# Escherichia coli yggT (Uncharacterized protein YggT) [P64564]

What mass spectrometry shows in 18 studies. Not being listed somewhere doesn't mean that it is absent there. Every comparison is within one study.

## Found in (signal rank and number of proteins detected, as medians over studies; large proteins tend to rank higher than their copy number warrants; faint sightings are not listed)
* biofilm [rank 1000 of 2400 (1 study)]
* cultured cells [rank 970 of 2100 (14 studies, middle half 780 to 1200)]

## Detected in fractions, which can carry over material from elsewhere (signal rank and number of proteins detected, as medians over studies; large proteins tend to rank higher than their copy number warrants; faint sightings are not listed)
* cultured cells, membranes [rank 360 of 1300 (1 study)]

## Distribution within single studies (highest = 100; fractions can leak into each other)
* fractions of cultured cells: Tris/Triton X-100-soluble fraction 100

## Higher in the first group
* hfq deletion vs wild type [Escherichia coli K-12 MG1655 cells grown in Gutnick minimal medium and nitrogen-starved for 24 h]: 1.4× (n=3)

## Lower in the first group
* 5x rnpA49 amplification vs rnpA49 parent, both at 40 C [Escherichia coli K-12 MG1655 cultures]: 2.8× (n=2)
* strain LY177 vs strain BW25113, both in glucose [Escherichia coli cells grown in M9 minimal medium]: quantified only in BW25113 glucose (n=3)

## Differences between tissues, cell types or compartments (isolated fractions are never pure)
* Tris/Triton X-100-soluble fraction vs Tris-soluble fraction [Escherichia coli K-12 MG1655 cells grown in LB to early stationary phase]: quantified only in Triton-soluble (n=3)